== Uncharacterized protein (RPL32), Gallus gallus ==

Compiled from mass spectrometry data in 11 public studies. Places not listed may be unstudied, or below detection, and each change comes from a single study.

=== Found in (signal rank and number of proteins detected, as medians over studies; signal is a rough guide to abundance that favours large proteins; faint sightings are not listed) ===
- skeletal muscle [no. 90 of 1000 (1 study)]
- chondrogenic micromass culture [no. 270 of 5900 (1 study)]
- bursa of Fabricius (Gallus gallus with Reticuloendotheliosis virus) [no. 360 of 5600 (1 study)]
- liver [no. 340 of 3300 (2 studies, 92 to 600)]
- midbrain [no. 540 of 5800 (1 study)]
- DT40 cells [no. 540 of 5100 (2 studies, 240 to 840)]
- brain [no. 1000 of 6300 (1 study)]
- embryonic fibroblasts [no. 650 of 2300 (1 study)]
- breast muscle [no. 770 of 1300 (1 study)]

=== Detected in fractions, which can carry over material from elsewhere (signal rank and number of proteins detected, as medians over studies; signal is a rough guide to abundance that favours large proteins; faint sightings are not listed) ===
- DT40 cells, chromatin [no. 540 of 4200 (1 study)]

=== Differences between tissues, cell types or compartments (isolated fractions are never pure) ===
- Gallus gallus embryo cells; migrasomes (collagen) vs cell body: 2.5-fold higher (n=3)